# petD (Cytochrome b6-f complex subunit 4), Vitis vinifera

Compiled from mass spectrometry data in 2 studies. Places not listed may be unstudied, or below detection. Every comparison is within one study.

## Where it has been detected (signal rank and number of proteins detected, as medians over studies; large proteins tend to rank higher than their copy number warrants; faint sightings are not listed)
- young leaf [#300 of 2400 (1 study)]
- young leaf (Vitis vinifera with Grapevine red blotch virus) [#340 of 2400 (1 study)]
- leaf [#640 of 2900 (1 study)]
- leaf (Vitis vinifera with Grapevine red blotch virus) [#730 of 3000 (1 study)]
- berry mesocarp [#630 of 1400 (1 study)]